Uncharacterized protein (AKAP9), Gallus gallus

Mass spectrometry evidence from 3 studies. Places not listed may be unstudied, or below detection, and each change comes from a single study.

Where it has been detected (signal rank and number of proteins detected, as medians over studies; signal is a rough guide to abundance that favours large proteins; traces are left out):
  DT40 cells  rank 1200 of 6100 (1 study)
  bursa of Fabricius (Gallus gallus with Reticuloendotheliosis virus)  rank 1800 of 5600 (1 study)
  brain  rank 3300 of 6300 (1 study)

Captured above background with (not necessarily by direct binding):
  pull-downs of centriolar satellites from sucrose gradient fractions of chicken DT40 cells expressing PCM1-GFP | anti-GFP pull-down of PCM1-GFP vs IgG control pull-down | 2600-fold (n=5)
  pull-downs of centriolar satellites from sucrose gradient fractions of chicken STIL knockout DT40 cells expressing PCM1-GFP | anti-GFP pull-down of PCM1-GFP vs IgG control pull-down, in STIL knockout cells | 720-fold (n=4)
  pull-downs of centriolar satellites from sucrose gradient fractions of chicken CEP152 knockout DT40 cells expressing PCM1-GFP | anti-GFP pull-down of PCM1-GFP vs IgG control pull-down, in CEP152 knockout cells | 3800-fold (n=3)